== At3g18640 – Zinc finger CCCH domain-containing protein 38, Arabidopsis thaliana [Q9LIH5] ==

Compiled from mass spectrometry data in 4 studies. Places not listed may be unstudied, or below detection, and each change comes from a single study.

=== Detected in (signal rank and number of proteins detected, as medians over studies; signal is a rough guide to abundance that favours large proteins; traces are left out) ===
whole plant	#3800 of 10000 (1 study)

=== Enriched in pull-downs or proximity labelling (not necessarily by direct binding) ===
YFP-RH3 pull-down vs untransformed control, Pst DC3000 hrcC- inoculated [anti-GFP pull-downs from leaves of adult Arabidopsis thaliana plants inoculated with Pseudomonas syringae pv. tomato DC3000 hrcC-]: quantified only in RH3 hrcC- (n=3)
YFP-RH3 pull-down vs untransformed control, Pst DC3000 (HopZ1a) inoculated [anti-GFP pull-downs from leaves of adult Arabidopsis thaliana plants inoculated with Pseudomonas syringae pv. tomato DC3000 (HopZ1a)]: quantified only in RH3 HopZ1a (n=3)
ACINUS-TurboID vs TurboID-YFP control [streptavidin pull-downs from 10-day-old Arabidopsis thaliana seedlings]: 28-fold (n=3)
ACINUSΔRSB-TurboID vs TurboID-YFP control [streptavidin pull-downs from 10-day-old Arabidopsis thaliana seedlings]: 2-fold (n=3)
PININ-TurboID vs TurboID-YFP control [streptavidin pull-downs from 10-day-old Arabidopsis thaliana seedlings]: quantified only in PININ-TurboID (n=3)
SR45-TurboID vs TurboID-YFP control [streptavidin pull-downs from 10-day-old Arabidopsis thaliana seedlings]: 7.4-fold (n=3)
ACINUS ΔRSB-TurboID pull-down vs YFP-TurboID control [streptavidin pull-downs from biotin-treated Arabidopsis thaliana seedlings expressing TurboID fusions]: 3.6-fold (n=3)
RSB-TurboID pull-down vs YFP-TurboID control [streptavidin pull-downs from biotin-treated Arabidopsis thaliana seedlings expressing TurboID fusions]: 24-fold (n=3)